COMMD1 – copper metabolism (Murr1) domain containing 1, Sus scrofa [ENSSSCP00000008940]

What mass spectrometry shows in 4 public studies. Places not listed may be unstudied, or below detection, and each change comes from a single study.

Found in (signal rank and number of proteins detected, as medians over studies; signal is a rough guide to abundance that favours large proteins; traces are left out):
  kidney  no. 1100 of 3300 (1 study)
  left atrium  no. 3200 of 5200 (1 study)
  anterior pituitary cells  no. 3700 of 6400 (1 study)
  right atrium  no. 3400 of 5200 (1 study)
  left ventricle  no. 3300 of 5000 (1 study)
  right ventricle  no. 3500 of 5000 (1 study)
  pancreatic ductal organoids  no. 5100 of 8300 (1 study)